atpF, ATP synthase subunit b, Proteus mirabilis

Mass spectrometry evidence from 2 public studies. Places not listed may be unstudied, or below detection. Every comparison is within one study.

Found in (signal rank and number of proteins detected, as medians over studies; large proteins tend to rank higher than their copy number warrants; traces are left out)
* biofilm (Proteus mirabilis with Escherichia coli with Enterococcus faecalis): rank 310 of 5700 (1 study)
* biofilm (Proteus mirabilis with Escherichia coli): rank 340 of 5300 (1 study)
* cultured cells: rank 220 of 1700 (1 study)
* biofilm (Proteus mirabilis with Enterococcus faecalis): rank 400 of 5000 (1 study)